## Homo sapiens Zinc finger protein 706 (ZNF706) (entries 1 to 157 of 314)

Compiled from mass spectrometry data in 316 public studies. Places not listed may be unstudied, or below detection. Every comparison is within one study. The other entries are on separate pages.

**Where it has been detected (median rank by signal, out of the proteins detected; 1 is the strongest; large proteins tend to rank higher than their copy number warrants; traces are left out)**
- skin organoid epidermis | #900 of 7100 (1 study)
- LP-1 cells | #1100 of 8100 (1 study)
- SW1463 cells | #1100 of 8600 (1 study)
- lung endothelial cells | #1300 of 8500 (1 study)
- aortic endothelial cells | #1400 of 8600 (1 study)
- OPM-2 cells | #1400 of 8100 (1 study)
- cardiac endothelial cells | #1500 of 8400 (1 study)
- kidney endothelial cells | #1500 of 8500 (1 study)
- liver endothelial cells | #1500 of 8400 (1 study)
- LS174T cells | #1300 of 6000 (1 study)
- NCI-H292 cells | #1300 of 6000 (1 study)
- hematopoietic stem cells | #1000 of 3500 (1 study)
- melanoma | #1500 of 7300 (3 studies, 1300 to 4600)
- brain endothelial cells | #1700 of 8500 (1 study)
- T cells | #1200 of 4200 (2 studies, 1100 to 1200)
- blood outgrowth endothelial cells | #1800 of 8300 (1 study)
- microglia | #1700 of 7200 (1 study)
- lymphoma cell lines | #1900 of 9100 (1 study)
- PSN1 cells | #2000 of 8900 (1 study)
- pancreatic neuroendocrine neoplasm | #1800 of 7000 (1 study)
- MCF7 and T47D cells | #1800 of 7400 (1 study)
- MelJuSo cells | #1800 of 6700 (1 study)
- neural progenitor cells | #1900 of 7500 (2 studies, 1600 to 2200)
- lung adenocarcinoma cells | #1900 of 7100 (2 studies, 1500 to 2400)
- intrahepatic cholangiocarcinoma cell lines | #1200 of 2700 (1 study)
- MM.1S cells | #1900 of 6800 (3 studies, 1700 to 2500)
- RPMI-8226 cells | #1800 of 6200 (2 studies, 830 to 2800)
- intermediate monocytes | #1500 of 4100 (1 study)
- jejunal enteroids | #2000 of 6700 (1 study)
- embryonic stem cells | #2300 of 9000 (3 studies, 2000 to 6200)
- OCI-AML3 cells | #1600 of 4300 (1 study)
- HAP1 cells | #2100 of 7100 (7 studies, 1000 to 3900)
- umbilical vein endothelial cells | #2000 of 6500 (1 study)
- HEK293T cells | #2100 of 6300 (11 studies, middle half 1100 to 3600)
- CCRF-CEM cells | #1600 of 3600 (1 study)
- trophectoderm-like cells | #2500 of 8600 (1 study)
- oral squamous cell carcinoma | #1800 of 4600 (1 study)
- MDA-MB-468 cells | #2800 of 11000 (1 study)
- iPSC-derived midbrain dopaminergic neurons | #2300 of 6800 (2 studies, 580 to 3900)
- head and neck squamous cell carcinoma tumor | #2700 of 9200 (1 study)
- luminal progenitor cells | #2100 of 5800 (1 study)
- chronic lymphocytic leukemia cells | #1800 of 4000 (2 studies, 1400 to 2200)
- SW620 cells | #2400 of 7200 (2 studies, 2200 to 2600)
- VL-17A cells | #2200 of 6100 (1 study)
- neural stem cells | #2600 of 8400 (2 studies, 2300 to 2900)
- U1 cells (Homo sapiens with Human immunodeficiency virus 1) | #2300 of 6400 (1 study)
- imBMEP-A cells | #1700 of 3500 (1 study)
- ALL-SIL cells | #1600 of 3300 (1 study)
- BT-474 cells | #2600 of 8000 (2 studies, 520 to 4700)
- T-ALL cells | #2500 of 7500 (1 study)
- HT-1080 cells | #2400 of 6900 (2 studies, 1700 to 3100)
- induced pluripotent stem cells | #2700 of 8000 (7 studies, 760 to 6300)
- EBC-1 cells | #2500 of 7100 (1 study)
- A431 cells | #2700 of 7900 (3 studies, 1400 to 3100)
- CD8+ CAR-T cells | #2400 of 6400 (1 study)
- LX-2 cells | #2700 of 7300 (2 studies, 1200 to 4100)
- K562 cells | #2600 of 7000 (10 studies, middle half 1700 to 2800)
- AGS cells | #2300 of 5300 (3 studies, 1800 to 2500)
- Panc-1 cells | #2700 of 7200 (4 studies, 2100 to 4900)
- mature monocyte-derived dendritic cells (Homo sapiens with human herpesvirus 1) | #2000 of 3800 (1 study)
- A549-ACE2 cells (Homo sapiens with Severe acute respiratory syndrome coronavirus 2) | #2600 of 6300 (1 study)
- Merkel cell carcinoma xenograft tumor (Homo sapiens with Mus musculus) | #3300 of 11000 (1 study)
- MDA-MB-231 cells | #2500 of 5900 (15 studies, middle half 1900 to 3000)
- HEK293 Flp-In cells | #3000 of 8400 (1 study)
- KMS-34 cells | #2200 of 4700 (1 study)
- HCT116 cells | #3000 of 8300 (7 studies, 940 to 5900)
- mature monocyte-derived dendritic cells | #2000 of 3800 (1 study)
- RKO cells | #2600 of 6300 (4 studies, 1700 to 4300)
- breast tumor | #2300 of 4900 (1 study)
- brain organoids (Homo sapiens with Oropouche virus) | #2400 of 5200 (1 study)
- MD55A3 cells | #2900 of 7700 (1 study)
- iPSC-derived neurons | #2900 of 7400 (4 studies, 970 to 4500)
- iPSC-derived macrophages | #2700 of 6400 (2 studies, 1900 to 3500)
- HT-29 cells | #3300 of 9400 (2 studies, 3200 to 3400)
- Kasumi-1 cells | #2200 of 4300 (2 studies, 1700 to 2800)
- blastocyst | #2600 of 5800 (1 study)
- HSB-2 cells | #2000 of 3300 (1 study)
- iPSC-derived midbrain progenitor cells | #2800 of 6700 (1 study)
- ES-2 cells | #2400 of 4800 (1 study)
- primary hepatocytes | #2500 of 5400 (2 studies, 2300 to 2700)
- NCI-H23 cells | #2500 of 5400 (2 studies, 1600 to 3500)
- MCF-7 cells | #2800 of 6400 (9 studies, middle half 2000 to 3500)
- tumor | #2800 of 6200 (1 study)
- jejunal enterocytes | #2800 of 6200 (1 study)
- HepG2 cells | #3200 of 8200 (7 studies, 2500 to 5800)
- iPSC-derived neuronal cells | #3100 of 7600 (1 study)
- monocyte-derived mature dendritic cells | #2200 of 3900 (1 study)
- THP-1 macrophages | #2900 of 6300 (2 studies, 2700 to 3000)
- OCI-AML2 cells | #2400 of 4400 (1 study)
- K029A cells | #2900 of 6600 (1 study)
- A549 cells | #2900 of 6300 (12 studies, middle half 2500 to 3500)
- induced neurons | #3300 of 8100 (2 studies, 1200 to 5400)
- Flp-In 293 cells | #3200 of 7700 (1 study)
- cancer cell lines | #3000 of 6600 (1 study)
- keratinocytes | #2400 of 4300 (1 study)
- SNU-C5 cells (Homo sapiens with Escherichia coli) | #3500 of 9100 (1 study)
- U937 cells | #2600 of 4900 (5 studies, 670 to 3800)
- 1BR3-hTERT cells | #3200 of 7400 (1 study)
- SK-OV-3 cells | #2500 of 4400 (2 studies, 2300 to 2600)
- THP-1 cells | #2900 of 5900 (5 studies, 1600 to 3300)
- SH-SY5Y cells | #3500 of 8900 (4 studies, 820 to 5100)
- A549-ACE2 cells | #2900 of 6000 (2 studies, 2200 to 3600)
- A375 cells | #3200 of 7100 (4 studies, 1600 to 5300)
- IGROV1 cells | #2700 of 5200 (1 study)
- A2780 cells | #3300 of 7600 (2 studies, 2800 to 3800)
- mammary epithelial and breast cancer cell lines | #2500 of 4300 (1 study)
- iPSC-derived microglia | #3100 of 6500 (1 study)
- H441 cells | #3400 of 7700 (2 studies, 3200 to 3600)
- SUM159PT cells | #3100 of 6400 (2 studies, 1700 to 4400)
- SNU-C5 cells | #3500 of 8000 (1 study)
- naive T cells | #2900 of 5400 (1 study)
- esophagus | #2500 of 4100 (2 studies, 1400 to 3600)
- colorectal cancer organoids | #3100 of 6200 (1 study)
- TEX cells | #3200 of 6800 (1 study)
- EA.hy926 cells | #3500 of 7900 (2 studies, 3000 to 4000)
- JHOC-5 cells | #3400 of 6900 (2 studies, 3100 to 3600)
- monocyte-derived mature dendritic cells (Homo sapiens with Human alphaherpesvirus 2) | #2500 of 3900 (1 study)
- leukemic stem/progenitor cells | #3600 of 7800 (1 study)
- DLD-1 cells | #3900 of 8900 (3 studies, 1300 to 4700)
- monocytes | #2400 of 3400 (1 study)
- dermal microvascular endothelial cells | #3300 of 6500 (1 study)
- 22Rv1 cells | #3500 of 7300 (1 study)
- HEK293 cells | #3500 of 7300 (15 studies, middle half 2400 to 4400)
- GSC456 glioblastoma stem cells | #3500 of 7000 (1 study)
- THP-1 macrophages (Homo sapiens with Vaccinia virus) | #3600 of 7200 (1 study)
- Panc 10.05 cells | #3100 of 5500 (1 study)
- SW480 and SW620 cells | #2600 of 3700 (1 study)
- stem cell-derived cerebral organoids | #3200 of 5600 (1 study)
- prostate cancer cells | #4200 of 9600 (1 study)
- A549 cells (Homo sapiens with Simian adenovirus Y25 with Severe acute respiratory syndrome coronavirus 2) | #3400 of 6400 (1 study)
- MCF10A cells | #3700 of 7400 (3 studies, 3600 to 5300)
- NIH:OVCAR-3 cells | #3000 of 4900 (1 study)
- mobilized peripheral blood CD34+ cells | #3900 of 8300 (1 study)
- embryoid bodies | #3000 of 4700 (1 study)
- SK-MEL-2 cells | #3500 of 6600 (1 study)
- BT-549 cells | #3700 of 7500 (1 study)
- germinal vesicle oocytes | #3300 of 6000 (1 study)
- Jurkat cells | #3500 of 6700 (8 studies, middle half 2600 to 4300)
- SW480 cells | #3500 of 6500 (5 studies, 1900 to 3600)
- SK-MEL-28 cells | #4500 of 11000 (1 study)
- Caco-2 cells (Homo sapiens with Severe acute respiratory syndrome coronavirus 2) | #3700 of 7400 (1 study)
- lung | #4400 of 9800 (2 studies, 4200 to 4500)
- A549 cells (Homo sapiens with Severe acute respiratory syndrome coronavirus 2) | #3400 of 6000 (2 studies, 3000 to 3900)
- prostate cancer organoids | #3700 of 7100 (1 study)
- KBM-7 cells | #3900 of 7500 (1 study)
- ovarian tumor | #4200 of 8900 (1 study)
- OCI-Ly1 cells | #4000 of 7900 (1 study)
- HUVEC | #4100 of 8500 (3 studies, 1200 to 4900)
- HFFF2 cells (Homo sapiens with Human betaherpesvirus 5) | #3700 of 6800 (1 study)
- PC-3 cells | #3900 of 7500 (3 studies, 2000 to 4200)
- U2OS cells | #3700 of 6700 (6 studies, 1500 to 5200)
- LS180 cells | #4700 of 11000 (1 study)
- Caco-2 cells | #4000 of 7400 (1 study)
- SW1990 cells | #3900 of 7000 (1 study)
- LNCaP AI cells | #3800 of 6700 (1 study)
- low-grade serous ovarian carcinoma cell lines | #3400 of 5500 (1 study)
- MOLT-4 cells | #3500 of 5600 (2 studies, 2800 to 4200)